== Aconitate hydratase, putative (PP_2336), Pseudomonas putida [Q88KF4] ==

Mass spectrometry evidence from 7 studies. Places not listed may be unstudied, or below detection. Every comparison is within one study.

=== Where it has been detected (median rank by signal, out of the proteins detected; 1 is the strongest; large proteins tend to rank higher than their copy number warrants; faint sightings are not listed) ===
cultured cells — rank 350 of 1800 (7 studies, 270 to 500)

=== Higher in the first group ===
acetate vs glucose as carbon source, in Pseudomonas putida KT2440 wild-type strain cultures: 1.9x (n=3)
48 h vs 8 h in deepwell plates, in Pseudomonas putida KT2440 engineered strain 2595: 1.5x (n=3)
24 h vs 8 h in tubes, in Pseudomonas putida KT2440 engineered strain 2595: 1.8x (n=3)
48 h vs 8 h in tubes, in Pseudomonas putida KT2440 engineered strain 2595: 1.7x (n=3)

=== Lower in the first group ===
CRISPRi of PP_0812, PP_0815 vs control strain, in Pseudomonas putida KT2440 isoprenol-producing CRISPRi strains: 1.9x (n=3)
acetate-evolved clone vs parental strain, both grown in 100 mM acetate, in genome-reduced Pseudomonas putida KT2440 SEM1.4 cells grown on acetate minimal medium: 1.5x (n=4)